== Polar metabolites in newborn human feces, Dhaka birth cohort ==

Stool was collected within the first ten days of life, usually on the first day, from newborns of healthy mothers in a community cohort in peri-urban Dhaka, Bangladesh. At this age stool is largely meconium or transitional stool, before a mature gut microbiota is established. Polar acids, sugars, nucleobases and bile acids were measured by HILIC LC-MS in negative ion mode.

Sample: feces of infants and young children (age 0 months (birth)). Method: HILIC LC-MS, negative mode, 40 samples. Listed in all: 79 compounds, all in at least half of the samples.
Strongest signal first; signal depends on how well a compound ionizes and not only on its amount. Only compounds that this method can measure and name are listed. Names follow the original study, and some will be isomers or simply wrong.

* Lactic acid
* Glucuronic acid
* Pyruvic acid
* 2-Hydroxyglutaric acid
* 1-Methyluric acid
* Glutamic acid
* Thymine
* Fumaric acid or Maleic acid
* Uridine
* Pseudouridine
* Pantothenic acid
* Hydroxybutyric acid or Hydroxyisobutyric acid
* N-Acetylglutamic acid
* Propionic acid
* Sorbitol
* Quinolinic acid
* Cholic acid
* Indolelactic acid
* Aconitic acid
* Taurocholic acid
* 4-Pyridoxic acid
* Nicotinic acid
* 2-Aminobutyric acid
* Uric acid
* 2-Oxoglutaric acid
* Adipic acid or Methylglutaric acid
* Suberic acid
* Threitol
* Succinyladenosine
* Taurodeoxycholic acid or Taurochenodeoxycholic acid
* Succinic acid or Methylmalonic acid
* 3-Methyladipic acid or Pimelic acid
* Sebacic acid
* Hexose
* Vanillylmandelic acid
* Oxalic acid
* Chenodeoxycholic acid or Deoxycholic acid
* Salicyluric acid
* Glycocholic acid
* Xanthine
* Adonitol or Arabitol
* Guanine
* Sucrose or Lactose or Trehalose
* Xanthurenic acid
* N-Acetylcarnosine
* Citric acid or Isocitric acid
* Benzoic acid
* Erythronic acid or Threonic acid
* 2-Hydroxy-3-methylvaleric acid or Hydroxyisocaproic acid
* Malic acid
* Aspartic acid
* Uracil
* 2-Hydroxy-3-methylbutyric acid or Hydroxyisovaleric acid
* Adenine
* Hippuric acid
* Homovanillic acid
* Mesaconic acid
* 4-Hydroxybenzaldehyde
* Glyceric acid
* 2-Aminoadipic acid
* 2-Isopropylmalic acid
* Quinic acid
* Valeric acid or Methylbutyric acid or Isovaleric acid
* Orotic acid
* Tartaric acid
* Butyric acid
* Glycodeoxycholic acid or Glycochenodeoxycholic acid
* 3-Methyl-2-oxovaleric acid or 4-Methyl-2-oxovaleric acid
* Hypoxanthine
* 2-Oxoisovaleric acid
* Malonic acid
* Inosine
* Gentisic acid
* Guanosine
* Indole-3-propionic acid
* Indoxyl sulfate
* 3-(3-Hydroxyphenyl)propionic acid
* 4-Hydroxymandelic acid or Homogentisic acid
* 2-Aminoheptanoic acid

Lactic, glucuronic and pyruvic acids lead the list. Taurine- and glycine-conjugated bile acids are present, as expected before bacteria begin to deconjugate them. 1-Methyluric acid is a breakdown product of caffeine and related methylxanthines, most likely of maternal origin.